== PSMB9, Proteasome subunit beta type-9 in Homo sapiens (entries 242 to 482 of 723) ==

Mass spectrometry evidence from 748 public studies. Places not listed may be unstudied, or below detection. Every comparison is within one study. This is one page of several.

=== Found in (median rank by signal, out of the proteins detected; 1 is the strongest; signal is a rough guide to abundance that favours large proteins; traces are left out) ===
- nasal mucosa; no. 1600 of 4000 (1 study)
- platelets; no. 1500 of 3500 (5 studies, 470 to 1900)
- SNU-423 cells; no. 2100 of 6600 (1 study)
- skin mast cells; no. 1400 of 2900 (1 study)
- brainstem; no. 1600 of 4000 (1 study)
- kidney; no. 1500 of 3400 (6 studies, 810 to 2600)
- LPS141 cells; no. 2300 of 8200 (1 study)
- visceral adipose tissue; no. 1200 of 2000 (2 studies, 710 to 1600)
- Calu-3 cells (Homo sapiens with Severe acute respiratory syndrome coronavirus 2); no. 2200 of 7400 (4 studies, 1000 to 3000)
- synovial membrane; no. 2200 of 7000 (1 study)
- CaOV3 cells; no. 1800 of 5000 (1 study)
- sonicate fluid; no. 1100 of 1900 (2 studies, 520 to 1700)
- pancreatic stellate cells; no. 1700 of 4200 (1 study)
- intestinal organoid monolayers (Homo sapiens with microbial community); no. 2100 of 6300 (1 study)
- JeKo-1 cells; no. 2000 of 5500 (1 study)
- SUIT-2 cells; no. 1300 of 2300 (2 studies, 1100 to 1400)
- dermal fibroblasts; no. 2100 of 6100 (4 studies, 1500 to 2100)
- thrombus; no. 1300 of 2300 (1 study)
- T-ALL cells; no. 1800 of 4800 (2 studies, 1400 to 2300)
- mitral valve; no. 1400 of 3000 (1 study)
- Panc 10.05 cells; no. 2000 of 5500 (1 study)
- oral squamous cell carcinoma tissue; no. 1100 of 1700 (1 study)
- MFM223 and MDA-MB-231 cells; no. 2200 of 6900 (1 study)
- cytotrophoblast progenitor cells; no. 1500 of 2900 (1 study)
- granulosa cells; no. 1700 of 4000 (4 studies, 1300 to 2800)
- Ewing sarcoma cells; no. 2300 of 7300 (1 study)
- NB1 cells; no. 2500 of 8300 (2 studies, 2400 to 2600)
- Calu-3 cells; no. 2400 of 7400 (2 studies, 1000 to 3800)
- NCI-H660 cells; no. 2700 of 9500 (1 study)
- diffuse intrinsic pontine glioma cells; no. 1600 of 3300 (1 study)
- ReN-derived astrocytes; no. 1400 of 2300 (1 study)
- PL45 cells; no. 1400 of 2500 (1 study)
- liver spheroids; no. 2200 of 5900 (1 study)
- brain; no. 2000 of 4900 (4 studies, 1200 to 2600)
- fibroblastic foci; no. 1500 of 2700 (1 study)
- glioblastoma stem cells; no. 1600 of 3400 (1 study)
- ACHN cells; no. 1700 of 3400 (1 study)
- SU.86.86 cells; no. 2500 of 7900 (1 study)
- keratinocytes; no. 1800 of 4200 (3 studies, 1200 to 2600)
- trigeminal ganglion; no. 1400 of 2300 (1 study)
- patient-derived tumoroids; no. 2300 of 6600 (1 study)
- EOL-1 cells; no. 2200 of 5900 (1 study)
- meninges; no. 1600 of 3100 (1 study)
- prostate; no. 1400 of 2500 (3 studies, 1300 to 1600)
- MDA-MB-231 cells; no. 2100 of 5600 (21 studies, middle half 1500 to 2600)
- white matter; no. 1700 of 3600 (1 study)
- nasal epithelium ALI culture (Homo sapiens with Severe acute respiratory syndrome coronavirus 2); no. 1900 of 4300 (1 study)
- CHLA-266 cells; no. 1500 of 2700 (1 study)
- bile duct; no. 2000 of 4600 (1 study)
- iPSC-derived astrocytes (Homo sapiens with JC polyomavirus); no. 2500 of 7600 (1 study)
- SK-OV-3 cells; no. 2000 of 4800 (3 studies, 1100 to 2200)
- colon mucosa; no. 1800 of 3700 (4 studies, 1500 to 2500)
- JHOC-5 cells; no. 2400 of 6900 (2 studies, 1400 to 3400)
- DKFZ-BT40 cells; no. 2200 of 5600 (1 study)
- HepaRG cells; no. 1400 of 2300 (2 studies, 1200 to 1600)
- HUVEC-CS cells; no. 2300 of 5900 (1 study)
- OCI-AML3 cells; no. 2100 of 5100 (2 studies, 2000 to 2200)
- MCF10A cells; no. 2700 of 8300 (2 studies, 2500 to 2900)
- pleura; no. 2200 of 5500 (1 study)
- giant cell tumor of bone cells; no. 2500 of 7000 (1 study)
- Panc-1 cells; no. 2300 of 5900 (6 studies, 1300 to 6000)
- high-grade glioma; no. 1700 of 3500 (2 studies, 1600 to 1900)
- OKF6/TERT1 cells; no. 1900 of 4100 (1 study)
- hepatocytes; no. 1800 of 3500 (7 studies, 1300 to 2800)
- MOLT-16 cells; no. 1700 of 3400 (1 study)
- astrocytes (Homo sapiens with Severe acute respiratory syndrome coronavirus 2); no. 2200 of 5600 (1 study)
- nasal epithelium ALI culture; no. 2000 of 4300 (1 study)
- C1R cells; no. 1400 of 2200 (1 study)
- HMC3 cells; no. 2700 of 8200 (1 study)
- microglia; no. 2600 of 7200 (1 study)
- hippocampus; no. 2200 of 5000 (2 studies, 1000 to 3300)
- OV81.2 cells; no. 2600 of 7200 (1 study)
- cultured cancer cells; no. 2800 of 8300 (1 study)
- SK-N-BE(2) cells; no. 2700 of 7600 (1 study)
- medulloblastoma tumor; no. 2800 of 8300 (1 study)
- astrocytes; no. 2300 of 5600 (1 study)
- choroid plexus organoids; no. 2500 of 6300 (1 study)
- astrocytes (Homo sapiens with Human immunodeficiency virus 1 with Severe acute respiratory syndrome coronavirus 2); no. 2300 of 5600 (1 study)
- dental pulp stem cells; no. 2000 of 4400 (1 study)
- RPTEC/TERT1 cells; no. 1800 of 3300 (2 studies)
- K562 cells; no. 2700 of 7700 (5 studies, 1800 to 5300)
- peripheral blood leukocytes; no. 2000 of 4100 (1 study)
- KYSE-270 cells; no. 2800 of 8300 (1 study)
- HGEK-16 gingival keratinocytes; no. 1800 of 3100 (1 study)
- Caki-2 cells; no. 1800 of 3300 (1 study)
- U251 cells; no. 2600 of 6600 (2 studies, 2100 to 3100)
- mesenchymal stem cells; no. 2700 of 7200 (2 studies, 2500 to 2900)
- A431/CCKBR cells; no. 1900 of 3500 (1 study)
- Mono-Mac-6 cells; no. 2500 of 6000 (1 study)
- liver sinusoidal endothelial cells; no. 2600 of 6800 (1 study)
- enteroids; no. 2500 of 6300 (1 study)
- LGG275 astrocytoma cells; no. 2300 of 5300 (1 study)
- OCI-AML2 cells; no. 2500 of 6100 (1 study)
- umbilical vein endothelial cells; no. 2600 of 6500 (1 study)
- MDA-MB-468 cells; no. 2600 of 6700 (3 studies, 2500 to 3800)
- kidney cortex; no. 1900 of 3600 (2 studies, 550 to 3300)
- limbal epithelial stem cells; no. 2100 of 4100 (1 study)
- ABC-1 cells; no. 1900 of 3300 (1 study)
- HaCaT cells; no. 1800 of 3200 (6 studies, 310 to 3000)
- PC-3 cells; no. 2700 of 6900 (3 studies, 1900 to 4100)
- U1 cells (Homo sapiens with Human immunodeficiency virus 1); no. 2600 of 6400 (1 study)
- BJ-5ta cells; no. 2600 of 6400 (1 study)
- patient-derived glioblastoma cells; no. 2100 of 4100 (1 study)
- H1944 cells; no. 1700 of 2700 (1 study)
- HBLAK cells; no. 1600 of 2400 (1 study)
- LN-229 cells; no. 1800 of 2900 (1 study)
- MelJuSo cells; no. 2700 of 6700 (1 study)
- OVSAHO cells; no. 2400 of 5000 (1 study)
- HFF-1 cells; no. 2500 of 5400 (3 studies, 1900 to 2900)
- skin organoid epidermis; no. 2800 of 7100 (1 study)
- NALM-6 cells; no. 3000 of 8100 (1 study)
- olfactory neuroepithelial cells; no. 1800 of 2900 (1 study)
- HPNE cells; no. 2400 of 4900 (1 study)
- HSMM-C3 cells; no. 2200 of 4100 (1 study)
- SIG-M5 cells; no. 2600 of 5800 (1 study)
- kidney tubular epithelial cells; no. 3300 of 9200 (1 study)
- DU145 cells; no. 2700 of 6200 (2 studies, 2400 to 3000)
- low-density neutrophils; no. 1900 of 3100 (1 study)
- H1975 cells; no. 1900 of 3000 (1 study)
- LM3 cells; no. 2500 of 5300 (1 study)
- cancer-associated fibroblasts; no. 2800 of 6700 (2 studies)
- U2OS cells; no. 2900 of 7000 (8 studies, middle half 1700 to 3500)
- esophageal epithelium; no. 1700 of 2500 (1 study)
- NB4 cells; no. 2400 of 4900 (2 studies, 1100 to 3800)
- ovarian carcinoma; no. 2300 of 4400 (1 study)
- WI-38 cells; no. 1800 of 2500 (1 study)
- hepatocyte spheroids; no. 1900 of 3100 (1 study)
- endometrium; no. 2200 of 4000 (1 study)
- synovial fibroblasts; no. 2700 of 6000 (1 study)
- medulloblastoma; no. 3100 of 7700 (2 studies, 2700 to 3500)
- Huh7 cells; no. 3000 of 7200 (3 studies, 2200 to 6900)
- MOLM-13 cells; no. 3100 of 7600 (2 studies, 2700 to 3500)
- BT40 cells; no. 2500 of 4600 (1 study)
- tumor; no. 2800 of 6200 (1 study)
- TEX cells; no. 3000 of 6800 (1 study)
- myocardium; no. 1900 of 2800 (1 study)
- MV4-11 cells; no. 3000 of 7000 (4 studies, 2800 to 3200)
- SK-N-SH cells (Homo sapiens with Severe acute respiratory syndrome coronavirus 2); no. 2500 of 4600 (1 study)
- fibroblasts; no. 2900 of 6100 (2 studies, 2600 to 3200)
- cerebral organoids; no. 3200 of 7800 (1 study)
- A-498 cells; no. 2700 of 5300 (2 studies, 2000 to 3400)
- H1792 cells; no. 2000 of 2900 (1 study)
- bone marrow stromal stem cells; no. 2200 of 3700 (1 study)
- sperm; no. 2600 of 5000 (3 studies, 1100 to 5100)
- prostate cancer organoids; no. 3200 of 7100 (1 study)
- KM12C cells; no. 3100 of 6800 (1 study)
- GSC456 glioblastoma stem cells; no. 3200 of 7000 (1 study)
- cerebellum; no. 2300 of 3700 (1 study)
- OCI-AML5 cells; no. 2900 of 5900 (1 study)
- intestinal epithelial cell monolayers; no. 2800 of 5500 (1 study)
- thoracic aorta; no. 3200 of 6800 (1 study)
- iPSC-derived astrocytes; no. 3200 of 6900 (3 studies, 2900 to 3200)
- skeletal muscle myotubes; no. 2200 of 3300 (1 study)
- urothelial tumor cells; no. 2400 of 3700 (1 study)
- osteosarcoma cells; no. 3300 of 7100 (1 study)
- HL-60 cells; no. 2900 of 5500 (2 studies, 1800 to 3900)
- H1299 cells; no. 3400 of 7500 (2 studies, 2200 to 4600)
- dermal microvascular endothelial cells; no. 3200 of 6700 (2 studies, 2600 to 3700)
- bone marrow mesenchymal stromal cells; no. 2700 of 4800 (2 studies, 1700 to 3700)
- endothelial colony forming cells; no. 3600 of 8300 (1 study)
- skin fibroblasts; no. 2900 of 5700 (3 studies, 1800 to 5300)
- liver endothelial cells; no. 3600 of 8400 (1 study)
- brain microvascular endothelial cells; no. 2500 of 4100 (3 studies, 2100 to 5100)
- cancer cell lines; no. 3200 of 6600 (1 study)
- U937 cells; no. 3200 of 6400 (3 studies, 1600 to 3400)
- heart; no. 2600 of 4200 (1 study)
- mesangial cells; no. 3300 of 6800 (1 study)
- Hs 578T cells; no. 3000 of 5600 (2 studies, 2100 to 3900)
- OCI-Ly1 cells; no. 3600 of 7900 (1 study)
- A549 cells (Homo sapiens with Influenza A virus); no. 3400 of 7100 (4 studies, 2500 to 4700)
- bone marrow mesenchymal stem cells; no. 3000 of 5500 (2 studies, 1900 to 4000)
- HepG2 cells; no. 3700 of 8200 (9 studies, middle half 3200 to 5400)
- RD cells; no. 3500 of 7700 (2 studies, 3500 to 3600)
- cerebral cortex; no. 3200 of 6100 (2 studies, 2800 to 3600)
- hepatic stellate cells; no. 3300 of 6400 (1 study)
- craniopharyngioma; no. 2500 of 3600 (1 study)
- N/TERT-1 keratinocytes; no. 3400 of 6900 (1 study)
- HT-1080 cells; no. 3400 of 6600 (4 studies, 1900 to 4200)
- colorectal cancer organoids; no. 3300 of 6300 (2 studies, 2900 to 3700)
- substantia nigra; no. 2900 of 5000 (2 studies, 2900 to 3000)
- MCF-7 cells; no. 3700 of 7700 (4 studies, 2900 to 5300)
- carotid atherosclerotic plaque; no. 2800 of 4400 (1 study)
- gastric cancer cell lines; no. 3600 of 7500 (1 study)
- articular chondrocytes; no. 3600 of 7200 (1 study)
- kidney endothelial cells; no. 3900 of 8500 (1 study)
- placenta barrier model; no. 3600 of 7000 (1 study)
- RC-K8 cells; no. 3800 of 7800 (1 study)
- C-28/I2 cells; no. 2600 of 3800 (1 study)
- glioma stem cells; no. 3900 of 8500 (2 studies, 2600 to 5300)
- cardiac endothelial cells; no. 3900 of 8400 (1 study)
- A549 cells (Homo sapiens with Influenza B virus); no. 3100 of 5300 (1 study)
- HT-29 cells; no. 4200 of 9400 (2 studies, 3000 to 5300)
- OE33 cells; no. 3200 of 5500 (1 study)
- pancreatic neuroendocrine neoplasm; no. 3600 of 7000 (1 study)
- SK-MEL-28 cells; no. 4500 of 11000 (1 study)
- H441 cells; no. 3800 of 7700 (2 studies, 2700 to 4900)
- DLD-1 cells; no. 3800 of 7800 (4 studies, 2100 to 4800)
- pancreatic cancer cells; no. 3700 of 7000 (2 studies, 2900 to 4400)
- cervical squamous cell carcinoma cells; no. 3500 of 6300 (1 study)
- myotubes; no. 3000 of 4800 (1 study)
- differentiated neural progenitor cells; no. 3400 of 5900 (1 study)
- transplanted colon organoids; no. 3000 of 4700 (1 study)
- BT-549 cells; no. 3700 of 7000 (3 studies, 2400 to 5100)
- colon organoids; no. 3700 of 6800 (1 study)
- A375 cells; no. 3500 of 6200 (8 studies, middle half 3100 to 3900)
- LS174T cells; no. 3400 of 6000 (1 study)
- cultured breast cell line; no. 3700 of 6900 (1 study)
- perirhinal cortex; no. 3100 of 4900 (1 study)
- exocrine pancreas; no. 3700 of 6700 (1 study)
- A549 cells; no. 3900 of 7300 (13 studies, middle half 3300 to 5000)
- ML-2 cells; no. 3400 of 5800 (1 study)
- IMR-90 cells; no. 3900 of 7500 (1 study)
- anterior lens capsule; no. 3400 of 5500 (1 study)
- THP-1 cells (Homo sapiens with Semliki Forest virus); no. 3200 of 4900 (1 study)
- mammary xenograft tumor (Homo sapiens with Mus musculus); no. 4100 of 8100 (1 study)
- iPSC-derived microglia; no. 3700 of 6700 (2 studies, 3600 to 3900)
- interventricular septum; no. 3400 of 5400 (1 study)
- low-grade serous ovarian carcinoma cell lines; no. 3400 of 5500 (1 study)
- MRC-5 cells; no. 3500 of 5900 (1 study)
- PLB-985 cells; no. 3600 of 5900 (1 study)
- HUVEC; no. 4400 of 8900 (2 studies, 3800 to 4900)
- dermal lymphatic endothelial cells; no. 3200 of 4600 (1 study)
- T47D cells; no. 3600 of 5800 (2 studies, 2500 to 4600)
- U-87 MG cells; no. 4100 of 7900 (2 studies, 3600 to 4700)
- kidney tubules; no. 3300 of 5000 (1 study)
- A549-ACE2 cells (Homo sapiens with Severe acute respiratory syndrome-related coronavirus); no. 3600 of 5700 (1 study)
- left ventricle; no. 3900 of 6700 (2 studies, 3700 to 4100)
- ovarian clear cell carcinoma cells; no. 3700 of 6100 (1 study)
- SKOV3-IP1 cells; no. 3800 of 6300 (1 study)
- kidney tubulointerstitium; no. 4000 of 6800 (1 study)
- Caco-2 cells (Homo sapiens with Severe acute respiratory syndrome coronavirus 2); no. 4200 of 7400 (1 study)
- MRC-5 cells (Homo sapiens with Simian adenovirus Y25 with Severe acute respiratory syndrome coronavirus 2); no. 3700 of 5900 (1 study)
- Caco-2 cells; no. 3900 of 6300 (2 studies, 3600 to 4200)
- THP-1 macrophages (Homo sapiens with Vaccinia virus); no. 4200 of 7200 (1 study)
- A549-ACE2 cells (Homo sapiens with Severe acute respiratory syndrome coronavirus 2); no. 3800 of 6000 (2 studies, 3500 to 4100)
- OVCAR-8 cells; no. 3800 of 6000 (1 study)
- lung endothelial cells; no. 4600 of 8500 (1 study)
- valve interstitial cells; no. 4400 of 7600 (1 study)
- RKO cells; no. 4100 of 6600 (2 studies, 3300 to 4800)
- RCC4 cells; no. 4000 of 6300 (1 study)
- iPSC-derived macrophages; no. 4100 of 6400 (2 studies, 2500 to 5600)